## Homo sapiens SLC37A4, Glucose-6-phosphate exchanger SLC37A4 [O43826]

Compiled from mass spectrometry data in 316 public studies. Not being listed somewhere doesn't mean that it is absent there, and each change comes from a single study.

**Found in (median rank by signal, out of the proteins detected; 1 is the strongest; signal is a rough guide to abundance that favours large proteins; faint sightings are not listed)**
- jejunal enterocytes	#310 of 6200 (1 study)
- jejunal mucosa	#720 of 6400 (1 study)
- kidney	#730 of 3800 (4 studies, 600 to 1800)
- hepatocytes	#740 of 3500 (7 studies, 340 to 1400)
- primary hepatocytes	#1100 of 4900 (3 studies, 770 to 1500)
- kidney cortex	#1100 of 4600 (2 studies, 960 to 1200)
- liver spheroids	#990 of 3600 (2 studies, 630 to 1400)
- liver	#1100 of 4800 (18 studies, middle half 820 to 1600)
- hepatocyte spheroids	#980 of 3200 (3 studies, 910 to 1500)
- blood	#1100 of 3400 (1 study)
- D283 Med cells	#1900 of 9600 (1 study)
- kidney organoids	#1300 of 4200 (1 study)
- skeletal muscle	#1100 of 3000 (7 studies, 800 to 2100)
- induced hepatocytes	#1700 of 5900 (1 study)
- iPSC-derived dopaminergic neurons	#2200 of 8800 (1 study)
- NUGC-4 cells	#1200 of 2300 (1 study)
- MFM223 and MDA-MB-231 cells	#2000 of 6900 (1 study)
- CD4+ T cells	#2200 of 7700 (1 study)
- skeletal muscle fibers	#1100 of 2000 (2 studies, 1100 to 1200)
- kidney tubules	#1800 of 5000 (1 study)
- HepaRG cells	#1200 of 2200 (2 studies, 1200 to 1300)
- SK-N-BE(2) cells	#2300 of 7600 (1 study)
- cultured cancer cells	#2600 of 8300 (1 study)
- jejunal enteroids	#2300 of 6700 (1 study)
- liver metastasis	#2500 of 7000 (1 study)
- metastatic pancreatic ductal adenocarcinoma tumor	#2500 of 7000 (1 study)
- intestinal organoid monolayers (Homo sapiens with microbial community)	#2400 of 6300 (1 study)
- SW1463 cells	#2900 of 8600 (1 study)
- Caco-2 cells	#2100 of 4500 (5 studies, 1100 to 3100)
- KM12SM cells	#2500 of 6700 (1 study)
- ileum	#1800 of 3500 (1 study)
- pancreatic islets	#2400 of 5800 (2 studies, 2100 to 2700)
- NCI-H660 cells	#3100 of 9500 (1 study)
- bile duct	#2200 of 4600 (1 study)
- KM12C cells	#2600 of 6800 (1 study)
- occipital artery	#2100 of 4200 (1 study)
- neural stem cells	#3000 of 8400 (2 studies, 2700 to 3300)
- Huh7 cells (Homo sapiens with Severe acute respiratory syndrome coronavirus 2)	#2900 of 7600 (1 study)
- pancreatic neuroendocrine neoplasm	#2900 of 7000 (1 study)
- MDA-MB-231 cells	#2700 of 6200 (6 studies, 2300 to 5300)
- sperm	#2400 of 5000 (4 studies, 1200 to 2900)
- prostate cancer cells	#3200 of 8400 (2 studies, 2400 to 4000)
- pancreatic duct-like organoids	#2300 of 4200 (1 study)
- T47D cells	#2700 of 5900 (1 study)
- Flp-In T-REx 293 cells	#3200 of 8300 (1 study)
- anterior lens capsule	#2600 of 5500 (1 study)
- HEL cells	#2600 of 5500 (1 study)
- exocrine pancreas	#2700 of 5800 (2 studies, 2500 to 3000)
- SW620 cells	#3000 of 6800 (3 studies, 2500 to 4800)
- 293T cells (Homo sapiens with Severe acute respiratory syndrome coronavirus 2)	#3200 of 7600 (1 study)
- T-REx-293 cells	#3500 of 8900 (1 study)
- Caco-2 cells (Homo sapiens with Severe acute respiratory syndrome coronavirus 2)	#2900 of 6300 (2 studies, 2700 to 3100)
- 293T cells	#3200 of 7600 (1 study)
- 22Rv1 cells	#3000 of 6300 (2 studies, 1900 to 4000)
- K562 cells	#3200 of 7200 (10 studies, middle half 1900 to 4300)
- soleus muscle	#2600 of 4700 (2 studies, 1800 to 3400)
- thoracic aorta	#3200 of 6800 (1 study)
- pancreas	#3000 of 6300 (2 studies, 2200 to 3800)
- Merkel cell carcinoma xenograft tumor (Homo sapiens with Mus musculus)	#4000 of 11000 (1 study)
- stem cell-derived islets	#2600 of 4700 (1 study)
- CD4+ CAR-T cells	#2800 of 5100 (1 study)
- H460 cells	#3200 of 6500 (1 study)
- ABC-1 cells	#2300 of 3300 (1 study)
- diffuse intrinsic pontine glioma cells	#2300 of 3300 (1 study)
- Ishikawa cells	#3300 of 6800 (1 study)
- BE(2)-C cells	#3400 of 7400 (1 study)
- HEK293 cells	#3400 of 7200 (18 studies, middle half 3000 to 4000)
- iPSC-derived neurons	#3400 of 6900 (3 studies, 3100 to 5200)
- HMy2.C1R cells	#3600 of 7700 (1 study)
- OPM-2 cells	#3700 of 8100 (1 study)
- HepG2 cells	#3800 of 8000 (10 studies, middle half 2900 to 4500)
- OV231 cells	#3600 of 7200 (1 study)
- cerebral organoids	#3700 of 7500 (3 studies, 2800 to 5000)
- HEK293A cells	#2800 of 4400 (1 study)
- granulosa cells	#3200 of 5700 (1 study)
- HEK293T cells	#3600 of 7300 (12 studies, middle half 2600 to 4300)
- fibroblasts	#3700 of 7600 (1 study)
- embryonic stem cells	#3900 of 8400 (2 studies, 3600 to 4300)
- PSN1 cells	#4100 of 8900 (1 study)
- iPSC-derived macrophages	#3500 of 6400 (2 studies, 2200 to 4800)
- HL-60 cells	#3300 of 5700 (1 study)
- kidney tubulointerstitium	#3600 of 6800 (1 study)
- ovarian tumor	#4200 of 8900 (1 study)
- MAST109 cells	#4200 of 8700 (1 study)
- LNCaP cells	#3900 of 7800 (2 studies, 3700 to 4200)
- ME-1 cells	#3400 of 5800 (1 study)
- glioma stem cells	#4200 of 8500 (2 studies, 3400 to 5000)
- MM.1S cells	#3800 of 6800 (3 studies, 2700 to 5000)
- MCF-7 cells	#4000 of 7400 (9 studies, middle half 3200 to 4600)
- THP-1 cells	#3200 of 4800 (1 study)
- iPSC-derived microglia	#3800 of 6500 (3 studies, 2100 to 3800)
- EBC-1 cells	#4000 of 7100 (1 study)
- MEG-01 cells	#4000 of 7300 (2 studies, 3400 to 4700)
- liver sinusoidal endothelial cells	#3900 of 6800 (1 study)
- LP-1 cells	#4300 of 8100 (1 study)
- HT-29 cells	#4300 of 8000 (4 studies, 2200 to 5600)
- prostate cancer organoids	#4000 of 7100 (1 study)
- lung adenocarcinoma cells	#4000 of 7100 (2 studies, 3700 to 4400)
- HAP1 cells	#4100 of 7200 (6 studies, 3400 to 4700)
- PC-3 cells	#4200 of 7600 (3 studies, 990 to 4800)
- HCT116 cells	#4100 of 7300 (10 studies, middle half 3700 to 4500)
- Huh7 cells	#4200 of 7400 (9 studies, middle half 3600 to 5600)
- AML cells	#3900 of 6300 (2 studies, 3100 to 4600)
- HMC3 cells	#4400 of 8100 (2 studies, 3600 to 5200)
- hepatic stellate cells	#3900 of 6400 (1 study)
- glioblastoma cells	#4100 of 7200 (1 study)
- patient-derived tumoroids	#4000 of 6600 (1 study)
- MDA-MB-468 cells	#4600 of 8800 (2 studies)
- skin tumor	#4000 of 6500 (1 study)
- H441 cells	#4400 of 7700 (2 studies, 3800 to 5000)
- A375 cells	#4500 of 8000 (2 studies, 3900 to 5100)
- Mast97 cells	#4700 of 8700 (1 study)
- LS1034 cells	#4500 of 7900 (1 study)
- colorectal cancer organoids	#4000 of 6200 (1 study)
- A673 cells	#4000 of 6300 (1 study)
- OVCAR-3 cells	#4400 of 7300 (1 study)
- Huh7 cells (Homo sapiens with MERS coronavirus)	#4200 of 6900 (1 study)
- Calu-3 cells	#4400 of 7400 (2 studies, 3600 to 5200)
- SH-SY5Y cells	#4800 of 8700 (5 studies, 4000 to 6500)
- mobilized peripheral blood CD34+ cells	#4700 of 8300 (1 study)
- MIA PaCa-2 cells	#4600 of 7700 (2 studies, 4500 to 4600)
- monocyte-derived macrophages	#4000 of 5800 (1 study)
- cultured adipocytes	#4100 of 6000 (1 study)
- trophectoderm-like cells	#4900 of 8600 (1 study)
- colon goblet cells	#4300 of 6800 (1 study)
- placenta barrier model	#4500 of 7200 (1 study)
- HEK293 Flp-In cells	#4900 of 8400 (1 study)
- induced neurons	#5000 of 8700 (2 studies, 4100 to 5900)
- proximal tubular epithelial cells	#4200 of 6400 (1 study)
- germinal vesicle oocytes	#4100 of 6000 (1 study)
- iPSC-derived cardiomyocytes	#5600 of 11000 (1 study)
- U937 cells	#4600 of 7300 (1 study)
- TT cells	#4900 of 8100 (1 study)
- induced pluripotent stem cells	#4800 of 7800 (9 studies, middle half 4200 to 5000)
- RKO cells	#4600 of 7100 (2 studies, 4100 to 5100)
- SUM159PT cells	#4600 of 7200 (1 study)
- iPSC-derived endothelial cells	#4500 of 6700 (1 study)
- U2OS cells	#5100 of 8700 (3 studies, 4100 to 6500)
- LPS141 cells	#4500 of 6600 (1 study)
- Calu-3 cells (Homo sapiens with Severe acute respiratory syndrome coronavirus 2)	#4800 of 7400 (3 studies, 3700 to 5300)
- HT-1080 cells	#5200 of 8500 (2 studies, 4200 to 6100)
- gastric cancer cell lines	#4800 of 7500 (1 study)
- MCF7 and T47D cells	#4800 of 7400 (1 study)
- giant cell tumor of bone cells	#4700 of 7000 (1 study)
- SK-MEL-2 cells	#4600 of 6600 (1 study)
- SW480 cells	#5100 of 7900 (5 studies, 4100 to 5600)
- mesangial cells	#4800 of 6800 (1 study)
- KCNR cells	#5400 of 8700 (1 study)
- LM2 cells	#5000 of 7400 (1 study)
- articular chondrocytes	#4900 of 7200 (1 study)
- leukemic stem/progenitor cells	#5200 of 7800 (1 study)
- A549 cells (Homo sapiens with Influenza A virus)	#5500 of 8800 (2 studies, 5000 to 5900)
- HUVEC	#5500 of 8900 (2 studies, 5200 to 5800)
- JJN-3 cells	#5400 of 8400 (1 study)
- kidney endothelial cells	#5400 of 8500 (1 study)
- colon organoids	#5100 of 7500 (1 study)
- aortic endothelial cells	#5600 of 8600 (1 study)
- IMR-90 cells	#5600 of 8500 (1 study)
- cardiac endothelial cells	#5600 of 8400 (1 study)
- OCI-Ly1 cells	#5500 of 7900 (1 study)
- lung endothelial cells	#5800 of 8500 (1 study)
- A549 cells	#5800 of 8700 (4 studies, 4000 to 6400)
- brain endothelial cells	#5800 of 8500 (1 study)
- SEM cells	#5700 of 8100 (1 study)
- NCI-H929 cells	#5800 of 8500 (1 study)
- PANC-1 cells	#5900 of 8600 (1 study)
- liver endothelial cells	#5900 of 8400 (1 study)
- LS180 cells	#6800 of 11000 (1 study)
- SNU-C5 cells (Homo sapiens with Escherichia coli)	#6200 of 9100 (1 study)

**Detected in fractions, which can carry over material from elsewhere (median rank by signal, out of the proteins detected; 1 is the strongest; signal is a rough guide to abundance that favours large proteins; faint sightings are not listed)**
- HEK293T cells, REEP5-positive ER membrane vesicles	#310 of 3700 (1 study)
- HEK293T cells, SEC61b-positive ER membrane vesicles	#280 of 1700 (1 study)
- liver, microsomes	#440 of 3800 (1 study)
- Caco-2 cells, membranes	#510 of 2600 (1 study)
- liver, low-speed pellet	#700 of 3600 (1 study)
- IMR-90 cells, soluble fraction	#2000 of 7100 (1 study)
- HEK293T cells, microsomes	#1900 of 6400 (1 study)

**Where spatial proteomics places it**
- endoplasmic reticulum	Flp-In 293 cells, U2OS cells, HEK293 cells
- endoplasmic reticulum, including peroxisome	HCC827 cells, NCI-H322 cells, U251 cells

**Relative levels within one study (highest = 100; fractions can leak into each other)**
- hepatocytes 100, Kupffer cells 15, hepatic stellate cells 1, liver sinusoidal endothelial cells 1
- SH-4 cells 100, SK-MEL-3 cells 83, A375 cells 38, RPMI-7951 cells 38, down to SK-MEL-1 cells 25
- COG-LL-394h cells 100, LC4-1 cells 81, SEM cells 77, NALM-6 cells 73, down to Jurkat cells 17
- Caco-2 cells membranes 100, SK-BR-3 cells membranes 14
- HEK293T cells 100, SK-N-AS cells 27, CAL-33 cells 6
- fractions of HEK293T cells: REEP5-positive ER membrane vesicles 100, microsomes 11, whole 4
- fractions of HEK293T cells: SEC61b-positive ER membrane vesicles 100, microsomes 12, whole 5
- fractions of MDA-MB-231 cells: large extracellular vesicles 100, motile vesicles 97, blebbisomes 64, small extracellular vesicles 4

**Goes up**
- 6 Gy irradiation (48 h) vs untreated, in PBRM1 knockout cells — human 1BR3-hTERT immortalized fibroblasts — 1.6× (n=2)
- 3D culture vs 2D adherent culture, control shGFP cells — human A673 Ewing sarcoma cells — 1.4× (n=3)
- cortical organoids (BrainPhys medium) vs undifferentiated iPSCs — 10-week cortical organoids differentiated from human induced pluripotent stem cells vs human induced pluripotent stem cells (UCLiOO017-A-1 line) — 1.9× (n=3)
- rosiglitazone vs solvent control — adipocytes differentiated in culture from stromal vascular fraction cells of human subcutaneous adipose tissue — 2.9× (n=7)
- embryoid body differentiation vs undifferentiated stem cells — embryoid bodies differentiated from human H9 embryonic stem cells vs human H9 embryonic stem cells — 1.3× (n=3)
- E326K GCase overexpression vs empty vector — human Flp-In T-REx HEK293 cells inducibly expressing V5-FLAG-tagged GCase or empty vector — 1.3× (n=2)
- CerS6-Flag transfection vs empty vector — human HEK293T cells — 1.5× (n=4)
- simvastatin (25 µM, 48 h) vs vehicle control — human HepG2 cells — quantified only in simvastatin (n=3, technical repeats)
- RSL3 vs vehicle (DMSO) — human HT-1080 fibrosarcoma cells — 1.3× (n=3)
- induced hepatocytes vs iPSCs, both control — induced hepatocytes differentiated from human iPSCs in culture vs human induced pluripotent stem cells — 3.9× (n=5)
- iPSC 201B7 vs parental dermal fibroblasts — human induced pluripotent stem cells 201B7 vs human dermal fibroblasts HDF1388 in culture — 1.7× (n=3)
- day 17 of differentiation vs day 0 — human induced pluripotent stem cells differentiated into keratinocytes in culture — 1.5× (n=5)
- day 3 of neuronal differentiation vs undifferentiated iPSCs — human KOLF2.1J iPSCs differentiated into neurons in culture — 2.1× (n=5)
- day 7 of neuronal differentiation vs undifferentiated iPSCs — human KOLF2.1J iPSCs differentiated into neurons in culture — 1.7× (n=5)
- day 4 of differentiation vs day 0 iPSCs — human Ff-I01 iPSCs differentiated into hepatocyte-like cells in 2D culture — 4.8× (n=2)
- day 7 of differentiation vs day 0 iPSCs — human Ff-I01 iPSCs differentiated into hepatocyte-like cells in 2D culture — 5.5× (n=3)
- day 9 of differentiation vs day 0 iPSCs — human Ff-I01 iPSCs differentiated into hepatocyte-like cells in 2D culture — 7× (n=3)
- day 11 of differentiation vs day 0 iPSCs — human Ff-I01 iPSCs differentiated into hepatocyte-like cells in 2D culture — 9.4× (n=3); this study has 3 more such comparisons
- basal-out suspension culture vs Matrigel culture, both in differentiation medium for 6 days — human jejunal enteroids derived from adult stem cells — 2.2× (n=4)
- apical-out suspension culture vs Matrigel culture, both in differentiation medium for 6 days — human jejunal enteroids derived from adult stem cells — 6.9× (n=4)
- hepatocellular carcinoma vs intrahepatic cholangiocarcinoma on normal liver — fresh-frozen tumour tissue from patients with liver or bile duct cancers — 3.3× (n=6)
- ALKAL2 with lorlatinib vs ALKAL2 alone, 24 h — human NB1 neuroblastoma cells — 1.4× (n=2)
- DOT1L inhibitor plus EZH2 inhibitor vs DMSO — human OCI-Ly8 diffuse large B cell lymphoma cells — 1.9× (n=4)
- 5 uM brequinar (24 h) vs DMSO — human PaTu-8988T pancreatic cancer cells — 1.5× (n=3)
- 10 µM TBBPA vs DMSO (8 days) — in vitro differentiated human SGBS adipocytes — 1.8× (n=4)
- hypoxia vs normoxia, both at pH 7.4 — human SW1222 colorectal cancer cells — 1.7× (n=3)
- PMA-differentiated M0 macrophages vs undifferentiated THP-1 monocytes — PMA-differentiated human THP-1 macrophages vs human THP-1 cells — 2× (n=3)
- reconditioning with whole blood vs decellularized — tissue-engineered human veins — 1.4× (n=15)

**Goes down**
- vemurafenib (24 h) vs untreated — human A375 melanoma cells — quantified only in untreated (n=3)
- neoplastic parenchyma vs histologically healthy acinar parenchyma — microdissected parenchymal regions of pancreas from pancreatic ductal adenocarcinoma patients — 2.4× (n=9)
- AAV5 triple transfection (72 h) vs mock transfection — human FreeStyle 293-F (HEK293) suspension cells — 3.7× (n=3)
- chronic heat stress 39 °C for 1 day vs 37 °C, wild type — human HEK293T cells — 2× (n=3)
- chronic heat stress 39 °C for 4 days vs 37 °C, Hsp90α knockout — human HEK293T cells — 2× (n=3)
- 50 µM mitragynine (24 h) vs DMSO vehicle — human HT-29 colorectal adenocarcinoma cells — 1.9× (n=5)
- FAM134C-GFP rescue vs double knockout without rescue — human H9 embryonic stem cell-derived induced neurons at day 12 of differentiation — 1.5× (n=3)
- passage 0 vs day 17 of differentiation — human induced pluripotent stem cells differentiated into keratinocytes in culture — 2.1× (n=5)
- chromophobe renal cell carcinoma tumour vs adjacent healthy kidney tissue — adjacent non-tumour kidney tissue from patients with chromophobe renal cell carcinoma — quantified only in healthy kidney (n=10)
- day 34 vs day 22 of differentiation — kidney organoids differentiated from human induced pluripotent stem cells — 3.2× (n=3)
- hepatocellular carcinoma tumor vs adjacent non-tumor tissue — liver tissue from patients with hepatocellular carcinoma — 4× (n=124)
- hepatocellular carcinoma tumor vs matched adjacent non-tumor tissue — liver tissue of hepatocellular carcinoma patients — 2.4× (n=8)
- lymphocyte-rich hepatocellular carcinoma vs adjacent normal tissue — formalin-fixed paraffin-embedded liver tissue from patients with hepatocellular carcinoma — 1.8× (n=13)
- severe alcohol-related hepatitis vs healthy liver — RIPA-soluble protein fraction of human liver tissue — 1.8× (n=11)
- palbociclib (7 days) vs DMSO, in serum-containing medium — human MDA-MB-231 breast cancer cells — 1.5× (n=2)
- palbociclib (7 days) vs DMSO, serum-free medium for the last 24 h — human MDA-MB-231 breast cancer cells — 1.7× (n=3)
- 12 h after enzymatic dissociation vs undissociated monolayer — human induced pluripotent stem cell-derived retinal pigment epithelium monolayers — 1.4× (n=3)
- 48 h after enzymatic dissociation vs undissociated monolayer — human induced pluripotent stem cell-derived retinal pigment epithelium monolayers — 1.6× (n=3)
- long-term endurance training vs untrained, in men — vastus lateralis skeletal muscle of adult men — 1.3× (n=9)
- TBXT-inhibiting DARPin D4 vs control DARPin E3_5, both with non-targeting sgRNA — human UM-Chor1 chordoma cells expressing Cas9 — 2.3× (n=3)
- TBXT-inhibiting DARPin D4 vs control DARPin E3_5, both with IGFBP3 knockout — human UM-Chor1 chordoma cells expressing Cas9 — 1.9× (n=3)

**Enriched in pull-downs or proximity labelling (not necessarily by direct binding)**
- GFP-NRBP1 pull-down vs wild-type cells (no GFP), untreated — anti-GFP pull-downs from human HEK293 cells — 2.2× (n=5, technical repeats)
- active ARL5B (Q70L) bait vs BioID2 alone — NeutrAvidin pull-downs of biotinylated proteins from human HEK293T cells expressing mitochondria-targeted BioID2 fusions — 2.9× (n=3)
- Af1521 beads vs empty beads, with wild-type PARP14 expressed — Af1521 macrodomain pull-downs from human HEK293T cells expressing YFP-PARP14 vs empty control-bead pull-downs from human HEK293T cells expressing YFP-PARP14 — quantified only in WT Af1521 (n=5, technical repeats)
- FLAG-USP19 pull-down vs FLAG-MXRA8 pull-down — anti-FLAG pull-downs from human HEK293T cells — 2.3× (n=4)
- PRICKLE3 miniTurboID vs miniTurboID alone — streptavidin pull-downs of biotinylated proteins from human HEK293 T-REx cells expressing miniTurboID-V5 — quantified only in PRICKLE3 bait (n=5)
- 673A-Ald probe pull-down vs DMSO no-probe control — streptavidin pull-downs from human cells with doxycycline-induced NRAS Q61R expression after 14 days of senescence induction — quantified only in 673A-Ald probe (n=4)
- 673A-MA probe pull-down vs DMSO no-probe control — streptavidin pull-downs from human cells with doxycycline-induced NRAS Q61R expression after 14 days of senescence induction — quantified only in 673A-MA probe (n=4)

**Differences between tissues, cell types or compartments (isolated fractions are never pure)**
- density fraction 4 (endo-lysosomal-enriched EVs) vs fraction 1 (plasma membrane-enriched EVs) — extracellular vesicles isolated by density gradient from postmortem brain tissue of individuals with Alzheimer's disease — 2.6× higher (n=8)
- membrane/organelle fraction vs cytosol, resting cells — Homo sapiens CD4+ T cells — 6.3× higher (n=3)
- isolated cerebral vessels vs bulk cortical tissue — cortical brain tissue of healthy adult humans — 5.1× higher (n=4)
- microsomes vs cell lysate — human HEK293T cells expressing cleavable epitope-tagged REEP5 — 2.2× higher (n=3)
- microsomes vs cell lysate — human HEK293T cells expressing cleavable epitope-tagged SEC61b — 2.2× higher (n=3)
- hepatic stellate cells vs hepatocytes — Homo sapiens — 130× lower (n=3)
- HUVECs vs iPSCs — Homo sapiens — 3× lower (n=3)
- liver sinusoidal endothelial cells vs hepatocytes — Homo sapiens — 140× lower (n=3)
- MoVes vs small EVs — extracellular vesicles from human MDA-MB-231 breast cancer cells — 23× higher (n=3)
- nucleus vs cytosol — human neural stem cells — 1.7× higher (n=4)
- islets vs exocrine tissue, non-pregnant — Homo sapiens — 1.7× higher (n=6)
- fast-twitch vs slow-twitch fibers, before training — Homo sapiens skeletal muscle fibers — 1.9× higher (n=5)